## HAUS3 HAUS augmin-like complex subunit 3 in Homo sapiens [Q68CZ6]

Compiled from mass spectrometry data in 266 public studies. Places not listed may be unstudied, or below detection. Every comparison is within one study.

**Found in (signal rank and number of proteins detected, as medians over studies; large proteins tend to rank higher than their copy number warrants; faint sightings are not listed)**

  Flp-In 293 cells; #1400 of 7700 (1 study)
  LS180 cells; #1700 of 11000 (1 study)
  1321N1 cells; #2000 of 11000 (1 study)
  LM3 cells; #1400 of 5300 (1 study)
  blastocyst; #1700 of 5800 (1 study)
  THP-1 macrophages (Homo sapiens with Vaccinia virus); #2100 of 7200 (1 study)
  SK-MEL-2 cells; #2200 of 6600 (1 study)
  T-ALL cells; #2400 of 7500 (1 study)
  D283 Med cells; #2800 of 9600 (1 study)
  LNCaP AI cells; #2300 of 6700 (1 study)
  cultured breast cell line; #2400 of 6900 (1 study)
  germinal vesicle oocytes; #2400 of 6000 (1 study)
  MOLT-4 cells; #2400 of 6100 (1 study)
  TIG-3 cells; #2600 of 6700 (1 study)
  U937 cells; #2500 of 6400 (3 studies, 2500 to 3100)
  OVCAR-8 cells; #2500 of 6000 (1 study)
  RKO cells; #2700 of 7000 (5 studies, 2200 to 4000)
  LM2 cells; #2800 of 7400 (1 study)
  U1 cells (Homo sapiens with Human immunodeficiency virus 1); #2700 of 6400 (1 study)
  embryoid bodies; #2800 of 7200 (1 study)
  HT-29 cells; #2900 of 7500 (3 studies, 2400 to 6800)
  NALM-6 cells; #3000 of 8100 (1 study)
  RPE-1 cells; #2300 of 4600 (1 study)
  RC-K8 cells; #3000 of 7800 (1 study)
  embryonic stem cells; #3400 of 9300 (2 studies, 2500 to 4200)
  TEX cells; #2900 of 6800 (1 study)
  OCI-AML3 cells; #2400 of 4300 (1 study)
  HEK293 Flp-In cells; #3300 of 8400 (1 study)
  22Rv1 cells; #3100 of 7000 (2 studies, 2800 to 3300)
  GSC456 glioblastoma stem cells; #3100 of 7000 (1 study)
  MAST109 cells; #3500 of 8700 (1 study)
  Hs 578T cells; #2800 of 5600 (2 studies, 1800 to 3900)
  memory T cells; #2800 of 5500 (1 study)
  Flp-In T-REx 293 cells; #3400 of 8300 (1 study)
  Ramos cells; #3100 of 6600 (1 study)
  Mast97 cells; #3700 of 8700 (1 study)
  BT-20 cells; #3500 of 8100 (1 study)
  HAP1 cells; #3400 of 7200 (8 studies, middle half 3200 to 4500)
  COR-L24 cells; #3700 of 8500 (1 study)
  Jurkat cells; #3200 of 6500 (13 studies, middle half 2500 to 3900)
  giant cell tumor of bone cells; #3400 of 7000 (1 study)
  OCI-Ly1 cells; #3700 of 7900 (1 study)
  HL-60 cells; #3100 of 5600 (2 studies, 2500 to 3800)
  urothelial cells (Homo sapiens with BK polyomavirus); #3600 of 7500 (1 study)
  glioblastoma cells; #3600 of 7200 (1 study)
  urothelial cells; #3700 of 7500 (1 study)
  Kasumi-1 cells; #2800 of 4500 (1 study)
  LS1034 cells; #3800 of 7900 (1 study)
  Ishikawa cells; #3500 of 6800 (1 study)
  SNU-C5 cells (Homo sapiens with Escherichia coli); #4100 of 9100 (1 study)
  SNU-C5 cells; #3900 of 8000 (1 study)
  osteosarcoma cells; #3700 of 7100 (1 study)
  cervical squamous cell carcinoma cells; #3500 of 6300 (1 study)
  iPSC-derived myoblasts; #3300 of 5700 (1 study)
  colorectal tumor; #4400 of 10000 (1 study)
  naive T cells; #3200 of 5400 (1 study)
  MM.1S cells; #4000 of 8300 (1 study)
  cancer cell lines; #3700 of 6900 (2 studies, 3600 to 3900)
  renal proximal tubular epithelial cells (Homo sapiens with BK polyomavirus); #3900 of 7500 (1 study)
  foreskin fibroblasts; #3800 of 7200 (1 study)
  KCNR cells; #4200 of 8700 (1 study)
  SUM159PT cells; #3700 of 6800 (2 studies, 3500 to 4000)
  K562 cells; #3800 of 6900 (14 studies, middle half 3100 to 4200)
  renal proximal tubular epithelial cells; #3900 of 7500 (1 study)
  HCT116 cells; #3800 of 6700 (11 studies, middle half 3000 to 4200)
  iPSC-derived neuronal cells; #4000 of 7600 (1 study)
  lymphoma cell lines; #4400 of 9100 (1 study)
  HEK293 cells; #4000 of 7700 (18 studies, middle half 3000 to 5000)
  2-cell embryo; #3600 of 6100 (1 study)
  SH-SY5Y cells; #4300 of 8700 (7 studies, 3500 to 5600)
  HEK293T cells; #4000 of 7200 (19 studies, middle half 3100 to 4300)
  NB1 cells; #4300 of 8300 (2 studies, 3400 to 5200)
  bone marrow mesenchymal stem cells; #3900 of 7100 (1 study)
  A549-ACE2 cells (Homo sapiens with Severe acute respiratory syndrome coronavirus 2); #3700 of 6300 (1 study)
  MOLM-13 cells; #3800 of 6600 (2 studies, 2100 to 5600)
  MDA-MB-231 cells; #3900 of 6600 (11 studies, middle half 3700 to 4500)
  MCF-7 cells; #4200 of 7800 (9 studies, middle half 3800 to 5200)
  NCI-H929 cells; #4400 of 8500 (1 study)
  MIA PaCa-2 cells; #3900 of 6500 (2 studies, 3800 to 4000)
  soleus muscle; #3700 of 5800 (1 study)
  KBM-7 cells; #4200 of 7500 (1 study)
  HaCaT cells (Homo sapiens with Human alphaherpesvirus 1); #4000 of 6600 (1 study)
  A549-ACE2 cells; #3900 of 6300 (1 study)
  HaCaT cells; #4000 of 6600 (1 study)
  JJN-3 cells; #4500 of 8400 (1 study)
  GP2d cells; #3900 of 6200 (1 study)
  U2OS cells; #4300 of 7500 (8 studies, middle half 4100 to 5300)
  PC-3 cells; #4400 of 7900 (2 studies, 2800 to 6000)
  CD4+ CAR-T cells; #3500 of 5100 (1 study)
  osteoblasts; #4200 of 7100 (1 study)
  T-REx-293 cells; #4200 of 7100 (2 studies, 3600 to 4700)
  Calu-3 cells (Homo sapiens with Severe acute respiratory syndrome coronavirus 2); #4300 of 7400 (1 study)
  MEG-01 cells; #4300 of 7400 (1 study)
  HT-1080 cells; #4600 of 8500 (2 studies, 3900 to 5400)
  dermal microvascular endothelial cells; #4000 of 6500 (1 study)
  cancer-associated fibroblasts; #4000 of 6400 (1 study)
  MFM223 and MDA-MB-231 cells; #4200 of 6900 (1 study)
  OPM-2 cells; #4600 of 8100 (1 study)
  fibroblasts; #4300 of 7300 (1 study)
  neural stem cells; #4700 of 8400 (2 studies, 4400 to 4900)
  OV81.2 cells; #4300 of 7200 (1 study)
  Ewing sarcoma xenograft tumors (Homo sapiens with Mus musculus); #3800 of 5600 (1 study)
  LP-1 cells; #4600 of 8100 (1 study)
  DAOY cells; #4300 of 7000 (1 study)
  OECM-1 cells; #4200 of 6700 (1 study)
  DLD-1 cells; #4800 of 8900 (3 studies, 3100 to 5300)
  1BR3-hTERT cells; #4400 of 7400 (1 study)
  A549 cells; #4600 of 8100 (6 studies, 2700 to 6300)
  fibroblasts (Homo sapiens with Murine respirovirus); #4400 of 7300 (1 study)
  SW620 cells; #4400 of 7200 (2 studies, 3800 to 4900)
  induced neurons; #4500 of 7800 (2 studies, 2300 to 6800)
  MCF7 and T47D cells; #4400 of 7400 (1 study)
  MDA-MB-468 cells; #5400 of 11000 (1 study)
  Huh7 cells (Homo sapiens with MERS coronavirus); #4300 of 6900 (1 study)
  SK-N-BE(2) cells; #4500 of 7600 (1 study)
  A375 cells; #4500 of 7500 (2 studies, 4200 to 4900)
  SaOS-2 cells; #4400 of 7000 (1 study)
  Huh7 cells; #4700 of 7900 (6 studies, 3900 to 5300)
  colorectal cancer organoids; #4200 of 6200 (1 study)
  SW480 cells; #4800 of 7900 (5 studies, 3200 to 5900)
  HUVEC-CS cells; #4100 of 5900 (1 study)
  induced pluripotent stem cells; #4800 of 7900 (8 studies, middle half 4200 to 5300)
  iPSC-derived cardiomyocytes; #5000 of 8600 (2 studies, 4000 to 6000)
  MV4-11 cells; #4900 of 8400 (2 studies, 3900 to 5900)
  ovarian clear cell carcinoma cells; #4200 of 6100 (1 study)
  K029A cells; #4400 of 6600 (1 study)
  patient-derived tumoroids; #4400 of 6600 (1 study)
  SK-MEL-147 cells; #4900 of 8000 (1 study)
  pericytes; #4400 of 6500 (1 study)
  synovial membrane; #4600 of 7000 (1 study)
  iPSC-derived neural cells; #5000 of 8300 (1 study)
  SK-MEL-28 cells; #5700 of 11000 (1 study)
  293T cells; #4800 of 7600 (1 study)
  fibroblasts (Homo sapiens with human cytomegalovirus); #4500 of 6600 (1 study)
  A-498 cells; #4800 of 7400 (1 study)
  293T cells (Homo sapiens with Severe acute respiratory syndrome coronavirus 2); #4900 of 7600 (1 study)
  HFFF-TERT fibroblasts; #4700 of 6900 (2 studies, 4000 to 5400)
  cerebral organoids; #4900 of 7700 (2 studies, 4700 to 5100)
  HepG2 cells; #5000 of 8000 (4 studies, 3600 to 5600)
  BLM cells; #5000 of 7700 (1 study)
  GAMG cells; #4900 of 7400 (1 study)
  LPS141 cells; #5200 of 8200 (1 study)
  trophectoderm-like cells; #5300 of 8600 (1 study)
  articular chondrocytes; #4900 of 7200 (1 study)
  BT-549 cells; #4900 of 7000 (1 study)
  prostate cancer cells; #5700 of 9600 (1 study)
  lentoid bodies; #5400 of 8700 (1 study)
  kidney tubular epithelial cells; #5600 of 9200 (1 study)
  Ewing sarcoma cells; #5000 of 7300 (1 study)
  A431 cells; #5200 of 7900 (1 study)
  MEL202 R625G-DEG cells; #5300 of 7900 (1 study)
  iPSC-derived astrocytes (Homo sapiens with JC polyomavirus); #5200 of 7600 (1 study)
  HMy2.C1R cells; #5200 of 7700 (1 study)
  Huh7 cells (Homo sapiens with Severe acute respiratory syndrome coronavirus 2); #5200 of 7600 (1 study)
  NCI-H1975 cells; #5400 of 7900 (1 study)
  MD55A3 cells; #5300 of 7700 (1 study)
  A549 cells (Homo sapiens with Influenza A virus); #5700 of 8800 (2 studies, 5500 to 6000)
  head and neck squamous cell carcinoma tumor; #6100 of 9200 (1 study)
  SW1463 cells; #6000 of 8600 (1 study)
  Merkel cell carcinoma xenograft tumor (Homo sapiens with Mus musculus); #6700 of 11000 (1 study)
  NCI-H660 cells; #6600 of 9500 (1 study)

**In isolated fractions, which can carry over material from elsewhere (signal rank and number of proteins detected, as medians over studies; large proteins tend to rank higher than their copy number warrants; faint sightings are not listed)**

  KE-37 cells, centrosomes; #380 of 3000 (1 study)

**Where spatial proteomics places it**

  nucleus (UniProt gives cytoplasm and cytoskeleton); Flp-In 293 cells, U2OS cells, CFBE41o- cells

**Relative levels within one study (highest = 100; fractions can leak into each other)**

  HCC1187 cells 100, HCC1954 cells 76, LCC2 cells 75, HCC70 cells 65, down to HCC1937 cells 47
  COR-L24 cells 100, KYSE-270 cells 15, TT cells 5, SU.86.86 cells 4
  HEK293T cells 100, HCT116 cells 89, RPE1 cells 75, U2OS cells 54
  Jurkat cells 100, K562 cells 75, SK-MEL-2 cells 64, SK-MEL-147 cells 57, down to NCI-H2030 cells 37

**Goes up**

  22Rv1 prostate cancer cells vs benign RWPE-1 cells, both in MEM [human 22Rv1 prostate cancer cells vs human RWPE-1 benign prostate epithelial cells]: 1.6x (n=3)
  DZNep vs vehicle, SARS-CoV infected [human A549-ACE2 cells]: 1.5x (n=4)
  prototypic OROV BeAn infection vs mock [brain organoids derived from human induced pluripotent stem cells]: 1.7x (n=3)
  SARS-CoV-2 infection (24 h) vs mock [human Calu-3 cells]: 1.5x (n=3)
  MG132 vs DMSO in complete medium [human HEK293T cells]: 1.5x (n=4)
  day 1 vs day 0 of doxycycline-induced NGN3 differentiation [human NGN3-inducible iPSC-derived neurons (NGN3m line) differentiated in culture]: 1.5x (n=3)
  chronic BRAF-inhibitor resistant vs parental, both DMSO-treated [human K029A melanoma cells]: 1.5x (n=3)
  PUM2 siRNA vs non-targeting siRNA [human KGN granulosa tumor cells]: 1.6x (n=3)
  LNCaP prostate cancer cells vs benign RWPE-1 cells, both in MEM [human LNCaP prostate cancer cells vs human RWPE-1 benign prostate epithelial cells]: 1.6x (n=3)
  large cell neuroendocrine carcinoma vs adenocarcinoma [early-stage non-small cell lung cancer tumours]: 1.6x (n=10)
  TR-57 (150 nM, 48 h) vs DMSO vehicle [human MDA-MB-231 triple-negative breast cancer cells]: 1.9x (n=11)
  PC3 prostate cancer cells vs benign RWPE-1 cells, both in MEM [human PC3 prostate cancer cells vs human RWPE-1 benign prostate epithelial cells]: 1.6x (n=3)
  48 h after enzymatic dissociation vs undissociated monolayer [human induced pluripotent stem cell-derived retinal pigment epithelium monolayers]: 1.5x (n=3)

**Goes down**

  doxycycline-induced EWSR1-FLI1 knockdown vs untreated [human A673 Ewing sarcoma cells with doxycycline-inducible EWSR1-FLI1 shRNA]: 1.7x (n=3)
  EBV infection (2 days) vs uninfected [primary B cells isolated from human peripheral blood and cultured]: 1.4x (n=3)
  24 h after induction vs uninduced, both DMSO vehicle [chromatin fraction of human BLaER1 cells]: 2.3x (n=3)
  20 µM E2 vs untreated [human BT474 breast cancer cells]: 2.6x (n=4)
  cortical organoids (IDMA medium) vs undifferentiated iPSCs [10-week cortical organoids differentiated from human induced pluripotent stem cells vs human induced pluripotent stem cells (UCLiOO017-A-1 line)]: quantified only in iPSC (n=3)
  doxycycline-induced EWSR1-FLI1 knockdown vs untreated [human EW-1 Ewing sarcoma cells with doxycycline-inducible EWSR1-FLI1 shRNA]: 1.5x (n=3)
  doxycycline-induced EWSR1-FLI1 knockdown vs untreated [human EW-7 Ewing sarcoma cells with doxycycline-inducible EWSR1-FLI1 shRNA]: 1.7x (n=3)
  40 µM berberine vs DMSO control [human HCT116 colon cancer cells]: quantified only in control (n=3, technical repeats)
  cysteine-free medium vs complete medium (24 h) [human HEK293T cells]: 2x (n=4)
  replicative senescent vs proliferative [NP-40-insoluble fraction of human IMR90 lung fibroblasts]: 1.7x (n=4)
  Inflachromene (5 days) vs untreated [proliferative early-passage human IMR90 lung fibroblasts]: 3.7x (n=3)
  induced hepatocytes vs iPSCs, both control [induced hepatocytes differentiated from human iPSCs in culture vs human induced pluripotent stem cells]: quantified only in iPSC control (n=5)
  Ngn2-induced neurons (18 days) vs hiPSCs [human hiPSC-derived Ngn2-induced neurons vs human hiPSCs]: 3.4x (n=2)
  day 7 of neuronal induction vs undifferentiated iPSCs [human iPSC-derived cells carrying doxycycline-inducible NGN2, cultured feeder-free]: 1.7x (n=3)
  day 60 vs day 5 of maturation, wild type [human iPSC-derived cardiomyocytes]: 36x (n=3)
  day 60 vs day 5 of maturation, cTnC D65A mutant [human iPSC-derived cardiomyocytes]: 4.2x (n=3)
  day 7 of neuronal differentiation vs undifferentiated iPSCs [human KOLF2.1J iPSCs differentiated into neurons in culture]: 2.5x (n=5)
  day 10 of neuronal differentiation vs undifferentiated iPSCs [human KOLF2.1J iPSCs differentiated into neurons in culture]: 2.6x (n=5)
  day 21 of neuronal differentiation vs undifferentiated iPSCs [human KOLF2.1J iPSCs differentiated into neurons in culture]: 2.2x (n=5)
  day 28 of neuronal differentiation vs undifferentiated iPSCs [human KOLF2.1J iPSCs differentiated into neurons in culture]: 2.7x (n=5)
  day 5 vs day 3 of doxycycline-induced NGN3 differentiation [human NGN3-inducible iPSC-derived neurons (NGN3m line) differentiated in culture]: 1.9x (n=3)
  day 7 of differentiation vs day 0 iPSCs [human Ff-I01 iPSCs differentiated into hepatocyte-like cells in 2D culture]: 1.4x (n=3)
  day 9 of differentiation vs day 0 iPSCs [human Ff-I01 iPSCs differentiated into hepatocyte-like cells in 2D culture]: 1.5x (n=3)
  day 11 of differentiation vs day 0 iPSCs [human Ff-I01 iPSCs differentiated into hepatocyte-like cells in 2D culture]: 1.7x (n=3)
  day 13 of differentiation vs day 0 iPSCs [human Ff-I01 iPSCs differentiated into hepatocyte-like cells in 2D culture]: 2.7x (n=3); this study has 2 more such comparisons
  differentiation day 3 (72 h) vs proliferating myoblasts (day -1) [immortalized human KM155C25 skeletal muscle satellite cells]: 1.4x (n=3)
  differentiation day 4 (96 h) vs proliferating myoblasts (day -1) [immortalized human KM155C25 skeletal muscle satellite cells]: 1.4x (n=3)
  10 nM R1881 vs ethanol vehicle [human LNCaP cells grown in charcoal-stripped serum medium]: 2.1x (n=3)
  classical Hodgkin lymphoma cells vs small lymphocytic lymphoma cells [laser-microdissected cells from FFPE lymph node tissue of a patient with composite lymphoma]: 2.1x (n=4, technical repeats)
  palbociclib (7 days) vs DMSO, in serum-containing medium [human MDA-MB-231 breast cancer cells]: 1.4x (n=2)
  RMC-7977 (168 h) vs DMSO [human PANC-1 pancreatic cancer cells]: 1.6x (n=3)
  day 59 duct-like organoids vs day 13 pancreatic progenitors [pancreatic cells differentiated in vitro from human embryonic stem cell line HUES8]: 1.8x (n=3)
  day 8 vs day 0 of neuronal induction, 2D culture [human ReNcell neural stem cells differentiated into neurons]: 1.4x (n=2)
  retinoic acid (7 days) vs vehicle [human SH-SY5Y neuroblastoma cells]: quantified only in vehicle 7 d (n=3)
  differentiated vs undifferentiated, wild type [human SH-SY5Y neuroblastoma cells]: 1.9x (n=3)
  FT671 vs DMSO, undifferentiated [human SH-SY5Y neuroblastoma cells]: 2x (n=3)
  retinoic acid in 10% FBS for 6 days vs undifferentiated [human SH-SY5Y neuroblastoma cells]: 1.8x (n=3)
  differentiation for 10 days vs undifferentiated, wild type [human SH-SY5Y neuroblastoma cells]: 2.6x (n=3)
  TBXT-inhibiting DARPin D4 vs control DARPin E3_5, both with non-targeting sgRNA [human UM-Chor1 chordoma cells expressing Cas9]: 3.2x (n=3)
  TBXT-inhibiting DARPin D4 vs control DARPin E3_5, both with IGFBP3 knockout [human UM-Chor1 chordoma cells expressing Cas9]: 2.1x (n=3)
  100 mM ethanol for 48 h vs untreated [human VL-17A cells (HepG2 derivative overexpressing alcohol dehydrogenase and CYP2E1)]: 1.6x (n=5)

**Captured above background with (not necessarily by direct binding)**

  PLK1-3HA pull-down vs control pull-down [anti-HA pull-downs from human cultured cells arrested in mitosis with nocodazole and treated with BI-2536]: 5.7x (n=6)
  HA-miniTurboID-DPP9 S730A pull-down vs cells without bait, both with thapsigargin [streptavidin pull-downs of biotinylated proteins from human HEK293 DPP9 knockout Flp-In T-REx cells]: quantified only in mTB-DPP9 S730A bait (n=2)
  TurboID-RNF10 (24 h) pull-down vs TurboID-eGFP (6 h induction) pull-down [streptavidin pull-downs of biotinylated proteins from human HEK293 Flp-In cells expressing TurboID-RNF10 vs streptavidin pull-downs of biotinylated proteins from human HEK293 Flp-In cells expressing TurboID-eGFP]: 5.3x (n=3)
  organic solvent extraction of cross-linked nucleic acid-protein complexes vs total cell lysate [human 293T cells]: 4.8x (n=3)
  PSMC2-BirA* pull-down vs BirA* alone [streptavidin pull-downs from human HEK293T (Flp-In T-REx 293) cells with tetracycline-induced expression of the biotin ligase BirA*, grown with biotin]: 4x (n=4)
  Af1521 beads vs empty beads, with wild-type PARP14 expressed [Af1521 macrodomain pull-downs from human HEK293T cells expressing YFP-PARP14 vs empty control-bead pull-downs from human HEK293T cells expressing YFP-PARP14]: quantified only in WT Af1521 (n=5, technical repeats)
  EV RNA-tagged pull-down vs control, 1 h co-incubation [RNA-binding protein pull-downs from human Jurkat T cells co-incubated with EVs from RBE cells]: quantified only in EV RNA 1 h (n=3)
  EV RNA-tagged pull-down vs control, 3 h co-incubation [RNA-binding protein pull-downs from human Jurkat T cells co-incubated with EVs from RBE cells]: quantified only in EV RNA 3 h (n=3)
  BirA-KINDLIN3 vs wild type, both with biotin [streptavidin pull-downs from human NB4 promyelocytic leukemia cells differentiated with ATRA for 7 days]: quantified only in BirA-KINDLIN3 + biotin (n=3)
  G3BP1-APEX vs NES-APEX pull-down, both with QUMA-1 and arsenate stress [streptavidin pull-downs of APEX-biotinylated proteins from tetracycline-induced human U2OS cells under sodium arsenate stress]: quantified only in G3BP1-APEX QUMA-1 (n=4)

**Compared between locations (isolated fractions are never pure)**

  nucleus vs cytosol, resting cells [Homo sapiens CD4+ T cells]: 2.2x lower (n=3)
  membrane/organelle fraction vs cytosol, resting cells [Homo sapiens CD4+ T cells]: 2x lower (n=3)
  fibroblasts vs iPSCs [Homo sapiens]: 1.3x lower (n=3)
  foreskin fibroblasts vs H9 embryonic stem cells [Homo sapiens]: 1.3x lower (n=3)
  foreskin fibroblasts vs HS980 embryonic stem cells [Homo sapiens]: 1.3x lower (n=3)
  microsomes vs cell lysate [human HEK293T cells expressing cleavable epitope-tagged REEP5]: 1.4x lower (n=3)